# Protein content of wild-type mouse thoracic aorta (rows 1–282 of 7905)

Thoracic aortas from wild-type mice were homogenized, digested with trypsin and measured by label-free data-independent LC-MS/MS. They are the controls for the Fbn1 C1041G/+ mouse, a widely used model of Marfan syndrome carrying a heterozygous fibrillin-1 mutation that causes progressive aortic root and ascending aortic dilation.

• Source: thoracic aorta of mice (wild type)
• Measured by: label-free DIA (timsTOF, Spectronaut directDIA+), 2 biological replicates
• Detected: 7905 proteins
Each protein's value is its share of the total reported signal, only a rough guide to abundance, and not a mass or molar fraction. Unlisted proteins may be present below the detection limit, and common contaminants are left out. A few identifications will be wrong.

Histone H2A.J (H2aj): 1.5%; Actin, aortic smooth muscle (Acta2): 1.3%; Histone H3.2 (H3c2): 1.3%; Myosin-11 (Myh11): 1.3%; Filamin, alpha (Flna): 1.2%; Histone H4 (H4c1): 0.98%; Collagen alpha-2(I) chain (Col1a2): 0.92%; Actin, cytoplasmic 1 (Actb): 0.87%; Collagen alpha-1(I) chain (Col1a1): 0.87%; Fibulin-5 (Fbln5): 0.86%; Peptidyl-prolyl cis-trans isomerase A (Ppia): 0.85%; Collagen alpha-2(VI) chain (Col6a2): 0.81%.
Vimentin (Vim): 0.81%; Collagen alpha-3(VI) chain (Col6a3): 0.76%; Collagen alpha-1(VI) chain (Col6a1): 0.76%; Destrin (Dstn): 0.75%; Tropomyosin beta chain (Tpm2): 0.71%; Glyceraldehyde-3-phosphate dehydrogenase (Gapdh): 0.68%; Tropomyosin alpha-1 chain (Tpm1): 0.67%; Albumin (Alb): 0.65%; Histone H1.3 (H1-3): 0.61%; Lumican (Lum): 0.56%; Biglycan (Bgn): 0.54%; Mimecan (Ogn): 0.52%.
Vinculin (Vcl): 0.51%; Elongation factor 1-alpha 1 (Eef1a1): 0.51%; Calponin-1 (Cnn1): 0.5%; Pyruvate kinase PKM (Pkm): 0.5%; Beta-globin (Hbb-bs): 0.49%; Prolargin (Prelp): 0.48%; Histone H2B type 1-M (H2bc14/H2bc9/H2bc18/…): 0.47%, seen in 1 of 2; Heat shock cognate 71 kDa protein (Hspa8): 0.47%; Transgelin (Tagln): 0.45%; Four and a half LIM domains protein 1 (Fhl1): 0.44%; Decorin (Dcn): 0.43%; Basement membrane-specific heparan sulfate proteoglycan core protein (Hspg2): 0.43%.
Lactadherin (Mfge8): 0.42%; Collagen alpha-1(XVIII) chain (Col18a1): 0.41%; Fibrillin-1 (Fbn1): 0.41%; Tubulin beta-4B chain (Tubb4b): 0.39%; ADP/ATP translocase 1 (Slc25a4): 0.38%; Periostin (Postn): 0.37%; Cysteine and glycine-rich protein 1 (Csrp1): 0.37%; Myosin regulatory light chain 12B (Myl12b): 0.36%; ATP synthase subunit alpha (Atp5f1a): 0.36%; Prelamin-A/C (Lmna): 0.35%; Myosin regulatory light polypeptide 9 (Myl9): 0.35%; Myosin-9 (Myh9): 0.35%.
Microfibril-associated glycoprotein 4 (Mfap4): 0.35%; Profilin-1 (Pfn1): 0.35%; Tubulin alpha-1B chain (Tuba1b): 0.34%; Amine oxidase [copper-containing] 3 (Aoc3): 0.34%; Malate dehydrogenase, cytoplasmic (Mdh1): 0.34%; Actinin alpha 4 (Actn4): 0.33%; Phosphoglucomutase-like protein 5 (Pgm5): 0.33%; ATP synthase F(1) complex catalytic subunit beta, mitochondrial (Atp5f1b): 0.32%; Myosin-6 (Myh6): 0.32%; Myosin light chain kinase, smooth muscle (Mylk): 0.3%; ADP/ATP translocase 2 (Slc25a5): 0.29%; Integrin alpha-8 (Itga8): 0.29%.
Histone H1.4 (H1-4): 0.29%; Annexin (Anxa6): 0.29%; EH domain-containing protein 2 (Ehd2): 0.29%; Annexin A5 (Anxa5): 0.29%; Heat shock protein HSP 90-beta (Hsp90ab1): 0.28%; Latent transforming growth factor beta binding protein 4 (Ltbp4): 0.28%; Caveolae-associated protein 1 (Cavin1): 0.27%; Dimethylaniline monooxygenase [N-oxide-forming] 2 (Fmo2): 0.26%; Protein-glutamine gamma-glutamyltransferase 2 (Tgm2): 0.26%; Talin-1 (Tln1): 0.26%; AHNAK nucleoprotein (Ahnak): 0.26%; Histone H2B type 1-F/J/L (H2bc7): 0.25%, seen in 1 of 2.
L-lactate dehydrogenase A chain (Ldha): 0.25%; Galectin-1 (Lgals1): 0.25%; Ubiquitin-ribosomal protein eS31 fusion protein (Rps27a): 0.25%; Annexin A2 (Anxa2): 0.25%; Rho GDP-dissociation inhibitor 1 (Arhgdia): 0.25%; Cysteine and glycine-rich protein 2 (Csrp2): 0.24%; Malate dehydrogenase, mitochondrial (Mdh2): 0.23%; Transgelin-2 (Tagln2): 0.23%; F-actin cross-linking protein (Actn1): 0.22%; Carbonyl reductase [NADPH] 2 (Cbr2): 0.22%; Aconitate hydratase, mitochondrial (Aco2): 0.21%; Collagen alpha-2(IV) chain (Col4a2): 0.21%.
Apolipoprotein A-I (Apoa1): 0.21%; Tensin-1 (Tns1): 0.21%; Peroxiredoxin-1 (Prdx1): 0.21%; Aldehyde dehydrogenase, mitochondrial (Aldh2): 0.21%; Ras-related C3 botulinum toxin substrate 1 (Rac1): 0.2%; Cofilin-1 (Cfl1): 0.2%; protein-lysine 6-oxidase (Loxl1): 0.19%; Radixin (Rdx): 0.19%; Glutathione S-transferase Mu 2 (Gstm2): 0.19%; Moesin (Msn): 0.19%; Elastin (Eln): 0.19%; Filamin-C (Flnc): 0.19%.
Alpha-enolase (Eno1): 0.19%; Myosin-7 (Myh7): 0.18%; Protein disulfide-isomerase A3 (Pdia3): 0.18%; WD repeat-containing protein 1 (Wdr1): 0.18%; Solute carrier family 25 member 3 (Slc25a3): 0.18%; Fibronectin (Fn1): 0.18%; Ras-related protein Rap-1A (Rap1a): 0.18%; Laminin subunit beta-2 (Lamb2): 0.18%; Collagen alpha-1(IV) chain (Col4a1): 0.18%; Integrin beta-1 (Itgb1): 0.18%; Glutathione S-transferase Mu 1 (Gstm1): 0.18%; Dihydropyrimidinase-like 3 (Dpysl3): 0.18%.
Fatty acid-binding protein, heart (Fabp3): 0.18%; Tubulin beta-5 chain (Tubb5): 0.17%; Endoplasmin (Hsp90b1): 0.17%; Gelsolin (Gsn): 0.17%; Guanine nucleotide-binding protein G(I)/G(S)/G(T) subunit beta-2 (Gnb2): 0.17%; 14-3-3 protein zeta/delta (Ywhaz): 0.17%; Heat shock protein beta-1 (Hspb1): 0.17%; Alpha-1-antitrypsin 1-4 (Serpina1d): 0.17%; Citrate synthase, mitochondrial (Cs): 0.17%; Sarcoplasmic/endoplasmic reticulum calcium ATPase 2 (Atp2a2): 0.17%; Alpha globin 1 (Hba-a1): 0.16%; Immunoglobulin heavy constant mu (Ighm): 0.16%.
Histone H1.0 (H1-0): 0.16%; Dihydropyrimidinase-related protein 2 (Dpysl2): 0.16%; Actin, gamma, cytoplasmic 1 (Actg1): 0.15%; Heterogeneous nuclear ribonucleoproteins A2/B1 (Hnrnpa2b1): 0.15%; Nucleoside diphosphate kinase A (Nme1): 0.15%; Ras-related protein R-Ras (Rras): 0.15%; Aspartate aminotransferase, mitochondrial (Got2): 0.15%; Caldesmon 1 (Cald1): 0.15%; Fructose-bisphosphate aldolase A (Aldoa): 0.15%; Dihydropyrimidinase-related protein 1 (Crmp1): 0.15%; Caveolin-1 (Cav1): 0.14%; PDZ and LIM domain protein 7 (Pdlim7): 0.14%.
Triosephosphate isomerase (Tpi1): 0.14%; NADH-cytochrome b5 reductase 3 (Cyb5r3): 0.14%; Sarcoplasmic/endoplasmic reticulum calcium ATPase 3 (Atp2a3): 0.14%; Prostacyclin synthase (Ptgis): 0.14%; Tubulointerstitial nephritis antigen-like (Tinagl1): 0.14%; Calponin-3 (Cnn3): 0.14%; Elongation factor 2 (Eef2): 0.14%; Nephronectin (Npnt): 0.14%; Scaffold protein ILK (Ilk): 0.14%; Asporin (Aspn): 0.14%; Long-chain specific acyl-CoA dehydrogenase, mitochondrial (Acadl): 0.14%; L-lactate dehydrogenase B chain (Ldhb): 0.14%.
Titin (Ttn): 0.14%; ATP synthase subunit gamma (Atp5f1c): 0.13%; Endoplasmic reticulum chaperone BiP (Hspa5): 0.13%; Fibromodulin (Fmod): 0.13%; Collagen alpha-1(XV) chain (Col15a1): 0.13%; Calreticulin (Calr): 0.13%; Adenylyl cyclase-associated protein 1 (Cap1): 0.13%; Laminin subunit gamma-1 (Lamc1): 0.13%; Trifunctional enzyme subunit beta, mitochondrial (Hadhb): 0.13%; Fibrinogen beta chain (Fgb): 0.13%; Myosin-10 (Myh10): 0.13%; LIM and cysteine-rich domains protein 1 (Lmcd1): 0.13%.
Non-selective voltage-gated ion channel VDAC1 (Vdac1): 0.13%; Filamin-binding LIM protein 1 (Fblim1): 0.13%; Smoothelin (Smtn): 0.13%; Fermitin family homolog 2 (Fermt2): 0.13%; Serotransferrin (Tf): 0.13%; Tropomyosin 3, gamma (Tpm3): 0.13%; Isocitrate dehydrogenase [NADP], mitochondrial (Idh2): 0.12%; Glucose-6-phosphate isomerase (Gpi): 0.12%; Leiomodin-1 (Lmod1): 0.12%; Plastin-3 (Pls3): 0.12%; Extracellular superoxide dismutase [Cu-Zn] (Sod3): 0.12%; Non-selective voltage-gated ion channel VDAC2 (Vdac2): 0.12%.
Fatty acid-binding protein, adipocyte (Fabp4): 0.12%; Basal cell adhesion molecule (Bcam): 0.12%; Coronin-1C (Coro1c): 0.12%; Versican core protein (Vcan): 0.12%; Serpin H1 (Serpinh1): 0.12%; Serpin B6 (Serpinb6): 0.12%; Dermatopontin (Dpt): 0.12%; Sarcolemmal membrane-associated protein (Slmap): 0.12%; ATP synthase peripheral stalk subunit OSCP, mitochondrial (Atp5po): 0.11%; Angiotensin-converting enzyme (Ace): 0.11%; 3-ketoacyl-CoA thiolase, mitochondrial (Acaa2): 0.11%; Phosphoglycerate kinase 1 (Pgk1): 0.11%.
Transketolase (Tkt): 0.11%; Beta-actin-like protein 2 (Actbl2): 0.11%; Glutathione peroxidase 3 (Gpx3): 0.11%; Fibrinogen gamma chain (Fgg): 0.11%; Aggrecan core protein (Acan): 0.11%; Transforming protein RhoA (Rhoa): 0.11%; Peptidyl-prolyl cis-trans isomerase B (Ppib): 0.1%; Beta-enolase (Eno3): 0.1%; Lipoma-preferred partner homolog (Lpp): 0.1%; Protein-lysine 6-oxidase (Lox): 0.1%; Superoxide dismutase [Cu-Zn] (Sod1): 0.1%; LIM and senescent cell antigen-like-containing domain protein 2 (Lims2): 0.098%.
Guanine nucleotide-binding protein G(i) subunit alpha-2 (Gnai2): 0.098%; Heat shock 70 kDa protein 1B (Hspa1b): 0.098%; Myosin regulatory light chain 2, ventricular/cardiac muscle isoform (Myl2): 0.098%; EP1 (Lypd8l): 0.098%; Annexin A4 (Anxa4): 0.098%; Succinyl-CoA:3-ketoacid coenzyme A transferase 1, mitochondrial (Oxct1): 0.097%; Clathrin heavy chain 1 (Cltc): 0.097%; Carbonic anhydrase 3 (Ca3): 0.097%; Adiponectin (Adipoq): 0.095%; Alpha-parvin (Parva): 0.095%; Heat shock protein HSP 90-alpha (Hsp90aa1): 0.093%; Aldo-keto reductase family 1 member B1 (Akr1b1): 0.092%.
Fibrinogen alpha chain (Fga): 0.092%; Trifunctional enzyme subunit alpha, mitochondrial (Hadha): 0.091%; PDZ and LIM domain protein 1 (Pdlim1): 0.091%; Heterogeneous nuclear ribonucleoprotein U (Hnrnpu): 0.091%; Medium-chain specific acyl-CoA dehydrogenase, mitochondrial (Acadm): 0.091%; Unconventional myosin-Ic (Myo1c): 0.09%; EGF-containing fibulin-like extracellular matrix protein 1 (Efemp1): 0.09%; Talin 2 (Tln2): 0.089%; Cyclin-dependent kinase 1 (Cdk1): 0.088%; Electron transfer flavoprotein subunit beta (Etfb): 0.088%; Annexin A11 (Anxa11): 0.086%; Acetyl-CoA acetyltransferase, mitochondrial (Acat1): 0.086%.
Cytochrome b-c1 complex subunit 2, mitochondrial (Uqcrc2): 0.085%; Adenylyl cyclase-associated protein 2 (Cap2): 0.084%; Glutamate dehydrogenase 1, mitochondrial (Glud1): 0.083%; Sodium/potassium-transporting ATPase subunit alpha-2 (Atp1a2): 0.082%; Glycogen phosphorylase, muscle form (Pygm): 0.081%; High mobility group protein B1 (Hmgb1): 0.08%; Epoxide hydrolase 1 (Ephx1): 0.08%; Annexin A1 (Anxa1): 0.08%; OX-2 membrane glycoprotein (Cd200): 0.08%; Annexin A3 (Anxa3): 0.079%; Parkinson disease protein 7 homolog (Park7): 0.079%; Myosin light polypeptide 6 (Myl6): 0.079%.
Mast cell protease 4 (Mcpt4): 0.078%; Synaptic vesicle membrane protein VAT-1 homolog (Vat1): 0.078%; ATP synthase F(1) complex subunit epsilon, mitochondrial (Atp5f1e): 0.078%; Cell surface glycoprotein MUC18 (Mcam): 0.078%; GTP-binding nuclear protein Ran (Ran): 0.078%; Electron transfer flavoprotein subunit alpha, mitochondrial (Etfa): 0.077%; Heterogeneous nuclear ribonucleoprotein A3 (Hnrnpa3): 0.077%; Non-selective voltage-gated ion channel VDAC3 (Vdac3): 0.076%; F-actin-capping protein subunit beta (Capzb): 0.076%; Adipocyte enhancer-binding protein 1 (Aebp1): 0.076%; ABI family member 3 binding protein (Abi3bp): 0.075%; Aquaporin-1 (Aqp1): 0.074%.
Calpain-2 catalytic subunit (Capn2): 0.074%; Rab GDP dissociation inhibitor beta (Gdi2): 0.074%; Immunoglobulin kappa variable 5-39 (Igkv5-39): 0.074%; Ras-related protein Rab-11B (Rab11b): 0.074%; Actin-related protein 2/3 complex subunit 2 (Arpc2): 0.073%; Lamin-B2 (Lmnb2): 0.073%; Cadherin-13 (Cdh13): 0.073%; 60 kDa heat shock protein, mitochondrial (Hspd1): 0.073%; F-actin-capping protein subunit alpha-2 (Capza2): 0.072%; Actin-related protein 3 (Actr3): 0.072%; Peroxiredoxin-2 (Prdx2): 0.072%; Brother of CDO (Boc): 0.072%.
Small ribosomal subunit protein uS3 (Rps3): 0.071%; Ras-related protein Rab-1A (Rab1a): 0.071%; Small ribosomal subunit protein uS9 (Rps16): 0.071%; Cysteine-rich protein 1 (Crip1): 0.07%; Keratin, type II cytoskeletal 7 (Krt7): 0.07%; Sodium/potassium-transporting ATPase subunit alpha-1 (Atp1a1): 0.07%; Epidermal growth factor-containing fibulin-like extracellular matrix protein 2 (Efemp2): 0.07%; Transitional endoplasmic reticulum ATPase (Vcp): 0.07%; Desmin (Des): 0.07%; Ig gamma-3 chain C region (Ighg3): 0.07%; Pyruvate dehydrogenase E1 component subunit alpha, somatic form, mitochondrial (Pdha1): 0.069%; 14-3-3 protein beta/alpha (Ywhab): 0.069%.
Pyruvate dehydrogenase E1 component subunit beta, mitochondrial (Pdhb): 0.069%; Ras suppressor protein 1 (Rsu1): 0.069%; Echinoderm microtubule-associated protein-like 2 (Eml2): 0.069%; Tubulin alpha-3 chain (Tuba3a): 0.068%; Collagen alpha-6(VI) chain (Col6a6): 0.068%; ATP synthase F(0) complex subunit f, mitochondrial (Atp5mf): 0.068%; Transforming growth factor beta-1-induced transcript 1 protein (Tgfb1i1): 0.068%; Cytochrome b-c1 complex subunit 1, mitochondrial (Uqcrc1): 0.068%; Peroxiredoxin-4 (Prdx4): 0.068%; Antithrombin-III (Serpinc1): 0.068%; Serine/threonine-protein phosphatase PP1-beta catalytic subunit (Ppp1cb): 0.068%; Creatine kinase B-type (Ckb): 0.067%.
116 kDa U5 small nuclear ribonucleoprotein component (Eftud2): 0.067%; Eukaryotic initiation factor 4A-II (Eif4a2): 0.067%; Phosphoglycerate mutase 1 (Pgam1): 0.067%; Cytochrome b-c1 complex subunit Rieske, mitochondrial (Uqcrfs1): 0.066%; Tubulin beta-2A chain (Tubb2a): 0.066%; Actin-related protein 2 (Actr2): 0.066%.

Histones and smooth muscle contractile proteins (Acta2, Myh11, Tpm1, Tpm2, Cnn1, Tagln) rank highest alongside collagens I and VI, proteoglycans and the elastic-fibre proteins fibulin-5, fibrillin-1 and Mfap4, as expected for an elastic artery. Albumin and beta-globin come from blood within the vessel.